Danio rerio Mitochondrial inner membrane protease ATP23 homolog (atp23) [A4IGF3]

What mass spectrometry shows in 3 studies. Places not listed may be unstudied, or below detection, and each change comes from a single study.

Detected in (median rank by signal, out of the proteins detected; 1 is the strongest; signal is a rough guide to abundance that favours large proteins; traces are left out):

- ventricle — no. 970 of 5000 (1 study)
- atrium — no. 1200 of 5300 (1 study)
- retina — no. 740 of 1300 (1 study)
- embryo — no. 2600 of 3800 (1 study)